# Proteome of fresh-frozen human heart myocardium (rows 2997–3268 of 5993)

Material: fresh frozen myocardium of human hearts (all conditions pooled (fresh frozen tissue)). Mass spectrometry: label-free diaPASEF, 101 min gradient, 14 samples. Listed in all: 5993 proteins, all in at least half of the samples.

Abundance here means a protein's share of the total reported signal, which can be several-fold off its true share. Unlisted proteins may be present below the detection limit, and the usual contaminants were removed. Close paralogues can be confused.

| gene name | accession | protein | amount (ppm) |
| --- | --- | --- | --- |
| MAP1LC3A | Q9H492 | Microtubule-associated protein 1 light chain 3 alpha | 21 |
| DCUN1D2 | Q6PH85 | DCN1-like protein 2 | 21 |
| FOLR2 | P14207 | Folate receptor beta | 21 |
| NLN | Q9BYT8 | Neurolysin, mitochondrial | 21 |
| BCL2L1 | Q07817 | Bcl-2-like protein 1 | 21 |
| NSDHL | Q15738 | Sterol-4-alpha-carboxylate 3-dehydrogenase, decarboxylating | 21 |
| ACTR10 | Q9NZ32 | Actin-related protein 10 | 21 |
| SERPINA5 | P05154 | Plasma serine protease inhibitor | 21 |
| UNC45A | Q9H3U1 | Protein unc-45 homolog A | 21 |
| SPARCL1 | Q14515 | SPARC-like protein 1 | 21 |
| MARK2 | Q7KZI7 | Serine/threonine-protein kinase MARK2 | 21 |
| PELO | Q9BRX2 | Protein pelota homolog | 21 |
| RP2 | O75695 | Protein XRP2 | 21 |
| TMEM245 | Q9H330 | Transmembrane protein 245 | 21 |
| FAM177A1 | Q8N128 | Protein FAM177A1 | 21 |
| EIF4E2 | O60573 | Eukaryotic translation initiation factor 4E type 2 | 21 |
| NUDT16L1 | Q9BRJ7 | Tudor-interacting repair regulator protein | 21 |
| VPS18 | Q9P253 | Vacuolar protein sorting-associated protein 18 homolog | 21 |
| SLC25A46 | Q96AG3 | Mitochondrial outer membrane protein SLC25A46 | 21 |
| FMOD | Q06828 | Fibromodulin | 21 |
| ARIH1 | Q9Y4X5 | E3 ubiquitin-protein ligase ARIH1 | 21 |
| ARPP19 | P56211 | cAMP-regulated phosphoprotein 19 | 21 |
| AFDN | P55196 | Afadin | 21 |
| RETSAT | Q6NUM9 | All-trans-retinol 13,14-reductase | 21 |
| ATL2 | Q8NHH9 | Atlastin-2 | 21 |
| TIGAR | Q9NQ88 | Fructose-2,6-bisphosphatase TIGAR | 21 |
| MGAT1 | P26572 | Alpha-1,3-mannosyl-glycoprotein 2-beta-N-acetylglucosaminyltransferase | 21 |
| THYN1 | Q9P016 | Thymocyte nuclear protein 1 | 21 |
| TMEM192 | Q8IY95 | Transmembrane protein 192 | 21 |
| SRPK2 | P78362 | SRSF protein kinase 2 | 21 |
| CLIP1 | P30622 | CAP-Gly domain-containing linker protein 1 | 21 |
| PTRH2 | Q9Y3E5 | Peptidyl-tRNA hydrolase 2, mitochondrial | 21 |
| BCAP29 | Q9UHQ4 | B-cell receptor-associated protein 29 | 21 |
| PNN | Q9H307 | Pinin | 21 |
| TMEM223 | A0PJW6 | Transmembrane protein 223 | 21 |
| RBM39 | Q14498 | RNA-binding protein 39 | 21 |
| ALPK3 | Q96L96 | Alpha-protein kinase 3 | 21 |
| ACP6 | Q9NPH0 | Lysophosphatidic acid phosphatase type 6 | 21 |
| MRPL2 | Q5T653 | Large ribosomal subunit protein uL2m | 21 |
| COLGALT1 | Q8NBJ5 | Procollagen galactosyltransferase 1 | 21 |
| F12 | P00748 | Coagulation factor XII | 21 |
| TPD52 | P55327 | Tumor protein D52 | 21 |
| AKT2 | P31751 | RAC-beta serine/threonine-protein kinase | 21 |
| PARL | Q9H300 | Presenilin-associated rhomboid-like protein, mitochondrial | 21 |
| CFHR3 | Q02985 | Complement factor H-related protein 3 | 21 |
| RAB4B | P61018 | Ras-related protein Rab-4B | 21 |
| GUSB | P08236 | Beta-glucuronidase | 21 |
| STRN | O43815 | Striatin | 21 |
| CTPS1 | P17812 | CTP synthase 1 | 21 |
| PRAF2 | O60831 | PRA1 family protein 2 | 21 |
| SUPT16H | Q9Y5B9 | FACT complex subunit SPT16 | 21 |
| CHCHD6 | Q9BRQ6 | MICOS complex subunit MIC25 | 21 |
| RAB8B | Q92930 | Ras-related protein Rab-8B | 21 |
| TRMT112 | Q9UI30 | Multifunctional methyltransferase subunit TRM112-like protein | 21 |
| FLAD1 | Q8NFF5 | FAD synthase | 21 |
| MTHFR | P42898 | Methylenetetrahydrofolate reductase (NADPH) | 21 |
| ABLIM2 | Q6H8Q1 | Actin-binding LIM protein 2 | 21 |
| MRPS6 | P82932 | Small ribosomal subunit protein bS6m | 21 |
| CORO6 | Q6QEF8 | Coronin-6 | 21 |
| NECAP2 | Q9NVZ3 | Adaptin ear-binding coat-associated protein 2 | 21 |
| SH3GLB2 | Q9NR46 | Endophilin-B2 | 21 |
| ALCAM | Q13740 | CD166 antigen | 21 |
| CHCHD2 | Q9Y6H1 | Coiled-coil-helix-coiled-coil-helix domain-containing protein 2 | 21 |
| AGPS | O00116 | Alkyldihydroxyacetonephosphate synthase, peroxisomal | 21 |
| IMPA2 | O14732 | Inositol monophosphatase 2 | 20 |
| AGPAT1 | Q99943 | 1-acyl-sn-glycerol-3-phosphate acyltransferase alpha | 20 |
| TMEM186 | Q96B77 | Transmembrane protein 186 | 20 |
| STARD7 | Q9NQZ5 | StAR-related lipid transfer protein 7, mitochondrial | 20 |
| VPS51 | Q9UID3 | Vacuolar protein sorting-associated protein 51 homolog | 20 |
| ATP6V1D | Q9Y5K8 | V-type proton ATPase subunit D | 20 |
| SF3A1 | Q15459 | Splicing factor 3A subunit 1 | 20 |
| PREPL | Q4J6C6 | Prolyl endopeptidase-like | 20 |
| VSIG4 | Q9Y279 | V-set and immunoglobulin domain-containing protein 4 | 20 |
| KIF13A | Q9H1H9 | Kinesin-like protein KIF13A | 20 |
| Q6ZSR9 | Q6ZSR9 | Uncharacterized protein FLJ45252 | 20 |
| SF3A3 | Q12874 | Splicing factor 3A subunit 3 | 20 |
| SNCG | O76070 | Gamma-synuclein | 20 |
| TTC39A | Q5SRH9 | Tetratricopeptide repeat protein 39A | 20 |
| FGF1 | P05230 | Fibroblast growth factor 1 | 20 |
| ARFGAP2 | Q8N6H7 | ADP-ribosylation factor GTPase-activating protein 2 | 20 |
| EHHADH | Q08426 | Peroxisomal bifunctional enzyme | 20 |
| ELP3 | Q9H9T3 | Elongator complex protein 3 | 20 |
| PLEKHA5 | Q9HAU0 | Pleckstrin homology domain-containing family A member 5 | 20 |
| HNRNPUL1 | Q9BUJ2 | Heterogeneous nuclear ribonucleoprotein U-like protein 1 | 20 |
| SERPINA4 | P29622 | Kallistatin | 20 |
| ANO10 | Q9NW15 | Anoctamin-10 | 20 |
| ZC3H15 | Q8WU90 | Zinc finger CCCH domain-containing protein 15 | 20 |
| FSTL1 | Q12841 | Follistatin-related protein 1 | 20 |
| APP | P05067 | Amyloid-beta precursor protein | 20 |
| NUBP1 | P53384 | Cytosolic Fe-S cluster assembly factor NUBP1 | 20 |
| TMEM47 | Q9BQJ4 | Transmembrane protein 47 | 20 |
| CLPTM1 | O96005 | Putative lipid scramblase CLPTM1 | 20 |
| CFAP20 | Q9Y6A4 | Cilia- and flagella-associated protein 20 | 20 |
| MATN2 | O00339 | Matrilin-2 | 20 |
| GFM2 | Q969S9 | Ribosome-releasing factor 2, mitochondrial | 20 |
| GOLGA3 | Q08378 | Golgin subfamily A member 3 | 20 |
| CKMT1A | P12532 | Creatine kinase U-type, mitochondrial | 20 |
| ZBTB8OS | Q8IWT0 | Protein archease | 20 |
| PSMG1 | O95456 | Proteasome assembly chaperone 1 | 20 |
| SUSD2 | Q9UGT4 | Sushi domain-containing protein 2 | 20 |
| MME | P08473 | Neprilysin | 20 |
| PARS2 | Q7L3T8 | Probable proline--tRNA ligase, mitochondrial | 20 |
| RPRD1B | Q9NQG5 | Regulation of nuclear pre-mRNA domain-containing protein 1B | 20 |
| TRA2A | Q13595 | Transformer-2 protein homolog alpha | 20 |
| RANGAP1 | P46060 | Ran GTPase-activating protein 1 | 20 |
| GNG11 | P61952 | Guanine nucleotide-binding protein G(I)/G(S)/G(O) subunit gamma-11 | 20 |
| AS3MT | Q9HBK9 | Arsenite methyltransferase | 20 |
| RWDD4 | Q6NW29 | RWD domain-containing protein 4 | 20 |
| SMPX | Q9UHP9 | Small muscular protein | 20 |
| MKRN2 | Q9H000 | E3 ubiquitin-protein ligase makorin-2 | 20 |
| PFAS | O15067 | Phosphoribosylformylglycinamidine synthase | 20 |
| GNAQ | P50148 | Guanine nucleotide-binding protein G(q) subunit alpha | 20 |
| TM9SF3 | Q9HD45 | Transmembrane 9 superfamily member 3 | 20 |
| CD93 | Q9NPY3 | Complement component C1q receptor | 20 |
| UBE4A | Q14139 | Ubiquitin conjugation factor E4 A | 20 |
| SLC27A4 | Q6P1M0 | Long-chain fatty acid transport protein 4 | 20 |
| HYPK | Q9NX55 | Huntingtin-interacting protein K | 20 |
| CSNK2A2 | P19784 | Casein kinase II subunit alpha' | 20 |
| PSIP1 | O75475 | PC4 and SFRS1-interacting protein | 20 |
| THTPA | Q9BU02 | Thiamine-triphosphatase | 20 |
| PHYHD1 | Q5SRE7 | Phytanoyl-CoA dioxygenase domain-containing protein 1 | 20 |
| SYPL2 | Q5VXT5 | Synaptophysin-like protein 2 | 20 |
| PICK1 | Q9NRD5 | PRKCA-binding protein | 20 |
| MAVS | Q7Z434 | Mitochondrial antiviral-signaling protein | 20 |
| SHMT1 | P34896 | Serine hydroxymethyltransferase, cytosolic | 20 |
| PCYOX1L | Q8NBM8 | Prenylcysteine oxidase 1-like | 20 |
| MYO18B | Q8IUG5 | Unconventional myosin-XVIIIb | 20 |
| EXOC4 | Q96A65 | Exocyst complex component 4 | 20 |
| STXBP6 | Q8NFX7 | Syntaxin-binding protein 6 | 20 |
| CLPX | O76031 | ATP-dependent clpX-like chaperone, mitochondrial | 20 |
| VPS28 | Q9UK41 | Vacuolar protein sorting-associated protein 28 homolog | 20 |
| VAT1L | Q9HCJ6 | Synaptic vesicle membrane protein VAT-1 homolog-like | 20 |
| PWP1 | Q13610 | Periodic tryptophan protein 1 homolog | 20 |
| NUP93 | Q8N1F7 | Nuclear pore complex protein Nup93 | 20 |
| FASTKD2 | Q9NYY8 | FAST kinase domain-containing protein 2, mitochondrial | 20 |
| VPS16 | Q9H269 | Vacuolar protein sorting-associated protein 16 homolog | 20 |
| POLR2H | P52434 | DNA-directed RNA polymerases I, II, and III subunit RPABC3 | 20 |
| IGFBP7 | Q16270 | Insulin-like growth factor-binding protein 7 | 20 |
| QTRT1 | Q9BXR0 | Queuine tRNA-ribosyltransferase catalytic subunit 1 | 20 |
| FCSK | Q8N0W3 | L-fucose kinase | 20 |
| FCN3 | O75636 | Ficolin-3 | 20 |
| MTIF3 | Q9H2K0 | Translation initiation factor IF-3, mitochondrial | 19 |
| CHMP6 | Q96FZ7 | Charged multivesicular body protein 6 | 19 |
| ABI1 | Q8IZP0 | Abl interactor 1 | 19 |
| PTBP2 | Q9UKA9 | Polypyrimidine tract-binding protein 2 | 19 |
| DNAJC19 | Q96DA6 | Mitochondrial import inner membrane translocase subunit TIM14 | 19 |
| RAB23 | Q9ULC3 | Ras-related protein Rab-23 | 19 |
| MARCKSL1 | P49006 | MARCKS-related protein | 19 |
| IGLV7-46 | A0A075B6I9 | Immunoglobulin lambda variable 7-46 | 19 |
| OVCA2 | Q8WZ82 | Esterase OVCA2 | 19 |
| GMPS | P49915 | GMP synthase [glutamine-hydrolyzing] | 19 |
| PCID2 | Q5JVF3 | PCI domain-containing protein 2 | 19 |
| RPA2 | P15927 | Replication protein A 32 kDa subunit | 19 |
| PIGS | Q96S52 | GPI-anchor transamidase component PIGS | 19 |
| STK39 | Q9UEW8 | STE20/SPS1-related proline-alanine-rich protein kinase | 19 |
| TBC1D15 | Q8TC07 | TBC1 domain family member 15 | 19 |
| STAB1 | Q9NY15 | Stabilin-1 | 19 |
| RAB22A | Q9UL26 | Ras-related protein Rab-22A | 19 |
| SETD3 | Q86TU7 | Actin-histidine N-methyltransferase | 19 |
| PIP4K2C | Q8TBX8 | Phosphatidylinositol 5-phosphate 4-kinase type-2 gamma | 19 |
| TRAPPC4 | Q9Y296 | Trafficking protein particle complex subunit 4 | 19 |
| RAB3GAP2 | Q9H2M9 | Rab3 GTPase-activating protein non-catalytic subunit | 19 |
| GLB1 | P16278 | Beta-galactosidase | 19 |
| SCO2 | O43819 | Protein SCO2 homolog, mitochondrial | 19 |
| CUL4B | Q13620 | Cullin-4B | 19 |
| RPA3 | P35244 | Replication protein A 14 kDa subunit | 19 |
| PIGT | Q969N2 | GPI-anchor transamidase component PIGT | 19 |
| XAB2 | Q9HCS7 | Pre-mRNA-splicing factor SYF1 | 19 |
| SORT1 | Q99523 | Sortilin | 19 |
| DNAJB5 | O75953 | DnaJ homolog subfamily B member 5 | 19 |
| KPNA3 | O00505 | Importin subunit alpha-4 | 19 |
| TTLL12 | Q14166 | Tubulin--tyrosine ligase-like protein 12 | 19 |
| SEL1L | Q9UBV2 | Protein sel-1 homolog 1 | 19 |
| SEH1L | Q96EE3 | Nucleoporin SEH1 | 19 |
| XPO5 | Q9HAV4 | Exportin-5 | 19 |
| DST | Q03001 | Dystonin | 19 |
| MOCS1 | Q9NZB8 | Molybdenum cofactor biosynthesis protein 1 | 19 |
| UFC1 | Q9Y3C8 | Ubiquitin-fold modifier-conjugating enzyme 1 | 19 |
| DGAT1 | O75907 | Diacylglycerol O-acyltransferase 1 | 19 |
| ATG4B | Q9Y4P1 | Cysteine protease ATG4B | 19 |
| MGP | P08493 | Matrix Gla protein | 19 |
| TM9SF2 | Q99805 | Transmembrane 9 superfamily member 2 | 19 |
| ARPIN | Q7Z6K5 | Arpin | 19 |
| L3HYPDH | Q96EM0 | Trans-3-hydroxy-L-proline dehydratase | 19 |
| FKBP7 | Q9Y680 | Peptidyl-prolyl cis-trans isomerase FKBP7 | 19 |
| ECE1 | P42892 | Endothelin-converting enzyme 1 | 19 |
| GLUL | P15104 | Glutamine synthetase | 19 |
| PPTC7 | Q8NI37 | Protein phosphatase PTC7 homolog | 19 |
| FBXO22 | Q8NEZ5 | F-box only protein 22 | 19 |
| RFK | Q969G6 | Riboflavin kinase | 19 |
| SELENOF | O60613 | Selenoprotein F | 19 |
| NASP | P49321 | Nuclear autoantigenic sperm protein | 19 |
| CHMP2B | Q9UQN3 | Charged multivesicular body protein 2b | 19 |
| IGLV8-61 | A0A075B6I0 | Immunoglobulin lambda variable 8-61 | 19 |
| CDH1 | P12830 | Cadherin-1 | 19 |
| EXOC8 | Q8IYI6 | Exocyst complex component 8 | 19 |
| PXN | P49023 | Paxillin | 19 |
| ARMC8 | Q8IUR7 | Armadillo repeat-containing protein 8 | 19 |
| DNAJB1 | P25685 | DnaJ homolog subfamily B member 1 | 19 |
| ACTL6A | O96019 | Actin-like protein 6A | 19 |
| NUP205 | Q92621 | Nuclear pore complex protein Nup205 | 19 |
| COPG2 | Q9UBF2 | Coatomer subunit gamma-2 | 19 |
| PODN | Q7Z5L7 | Podocan | 19 |
| METAP1 | P53582 | Methionine aminopeptidase 1 | 19 |
| ANG | P03950 | Angiogenin | 19 |
| COL4A4 | P53420 | Collagen alpha-4(IV) chain | 19 |
| ACBD5 | Q5T8D3 | Acyl-CoA-binding domain-containing protein 5 | 19 |
| MMS19 | Q96T76 | MMS19 nucleotide excision repair protein homolog | 19 |
| PACSIN1 | Q9BY11 | Protein kinase C and casein kinase substrate in neurons protein 1 | 19 |
| TIA1 | P31483 | Cytotoxic granule associated RNA binding protein TIA1 | 19 |
| TRIOBP | Q9H2D6 | TRIO and F-actin-binding protein | 19 |
| BABAM1 | Q9NWV8 | BRISC and BRCA1-A complex member 1 | 19 |
| EML4 | Q9HC35 | Echinoderm microtubule-associated protein-like 4 | 19 |
| TAP2 | Q03519 | Antigen peptide transporter 2 | 19 |
| HIGD2A | Q9BW72 | HIG1 domain family member 2A, mitochondrial | 18 |
| LSM12 | Q3MHD2 | Protein LSM12 | 18 |
| PISD | Q9UG56 | Phosphatidylserine decarboxylase proenzyme, mitochondrial | 18 |
| PHYKPL | Q8IUZ5 | 5-phosphohydroxy-L-lysine phospho-lyase | 18 |
| BROX | Q5VW32 | BRO1 domain-containing protein BROX | 18 |
| PI4K2A | Q9BTU6 | Phosphatidylinositol 4-kinase type 2-alpha | 18 |
| CCDC51 | Q96ER9 | Mitochondrial potassium channel | 18 |
| SLC12A7 | Q9Y666 | Solute carrier family 12 member 7 | 18 |
| NMNAT1 | Q9HAN9 | Nicotinamide/nicotinic acid mononucleotide adenylyltransferase 1 | 18 |
| MBOAT7 | Q96N66 | Membrane-bound acylglycerophosphatidylinositol O-acyltransferase MBOAT7 | 18 |
| SAP18 | O00422 | Histone deacetylase complex subunit SAP18 | 18 |
| GTPBP1 | O00178 | GTP-binding protein 1 | 18 |
| KRAS | P01116 | GTPase KRas | 18 |
| RELA | Q04206 | Transcription factor p65 | 18 |
| INPPL1 | O15357 | Phosphatidylinositol 3,4,5-trisphosphate 5-phosphatase 2 | 18 |
| CYP20A1 | Q6UW02 | Cytochrome P450 20A1 | 18 |
| PNPLA6 | Q8IY17 | Patatin-like phospholipase domain-containing protein 6 | 18 |
| TAPBPL | Q9BX59 | Tapasin-related protein | 18 |
| DBN1 | Q16643 | Drebrin | 18 |
| TBC1D1 | Q86TI0 | TBC1 domain family member 1 | 18 |
| GNAI1 | P63096 | Guanine nucleotide-binding protein G(i) subunit alpha-1 | 18 |
| EMC4 | Q5J8M3 | ER membrane protein complex subunit 4 | 18 |
| TATDN3 | Q17R31 | Deoxyribonuclease TATDN3 | 18 |
| COMMD9 | Q9P000 | COMM domain-containing protein 9 | 18 |
| SMIM1 | B2RUZ4 | Small integral membrane protein 1 | 18 |
| FYCO1 | Q9BQS8 | FYVE and coiled-coil domain-containing protein 1 | 18 |
| HM13 | Q8TCT9 | Signal peptide peptidase | 18 |
| PLXNA1 | Q9UIW2 | Plexin-A1 | 18 |
| DHCR7 | Q9UBM7 | 7-dehydrocholesterol reductase | 18 |
| TPRG1L | Q5T0D9 | Tumor protein p63-regulated gene 1-like protein | 18 |
| AGXT | P21549 | Alanine--glyoxylate aminotransferase | 18 |
| RAB3GAP1 | Q15042 | Rab3 GTPase-activating protein catalytic subunit | 18 |
| PSME3 | P61289 | Proteasome activator complex subunit 3 | 18 |
| NCSTN | Q92542 | Nicastrin | 18 |
| TPK1 | Q9H3S4 | Thiamine pyrophosphokinase 1 | 18 |
| CD109 | Q6YHK3 | CD109 antigen | 18 |
| CARM1 | Q86X55 | Histone-arginine methyltransferase CARM1 | 18 |
| ARRB1 | P49407 | Beta-arrestin-1 | 18 |
| SF3B2 | Q13435 | Splicing factor 3B subunit 2 | 18 |
| GOLIM4 | O00461 | Golgi integral membrane protein 4 | 18 |
| MCU | Q8NE86 | Calcium uniporter protein, mitochondrial | 18 |
| CELF1 | Q92879 | CUGBP Elav-like family member 1 | 18 |
| SARNP | P82979 | SAP domain-containing ribonucleoprotein | 18 |
| OAS3 | Q9Y6K5 | 2'-5'-oligoadenylate synthase 3 | 18 |
| SRP68 | Q9UHB9 | Signal recognition particle subunit SRP68 | 18 |
| UBR3 | Q6ZT12 | E3 ubiquitin-protein ligase UBR3 | 18 |
| FABP6 | P51161 | Gastrotropin | 18 |
| PRPF31 | Q8WWY3 | U4/U6 small nuclear ribonucleoprotein Prp31 | 18 |
| IRGQ | Q8WZA9 | Immunity-related GTPase family Q protein | 18 |
| OSBPL9 | Q96SU4 | Oxysterol-binding protein-related protein 9 | 18 |
| CCDC90B | Q9GZT6 | Coiled-coil domain-containing protein 90B, mitochondrial | 18 |
| DDI2 | Q5TDH0 | Protein DDI1 homolog 2 | 18 |
| NRM | Q8IXM6 | Nurim | 18 |
| CDK5 | Q00535 | Cyclin-dependent kinase 5 | 18 |
| TTC19 | Q6DKK2 | Tetratricopeptide repeat protein 19, mitochondrial | 18 |
| PREB | Q9HCU5 | Guanine nucleotide-exchange factor SEC12 | 18 |
| DHRS11 | Q6UWP2 | Dehydrogenase/reductase SDR family member 11 | 18 |
| DCTD | P32321 | Deoxycytidylate deaminase | 18 |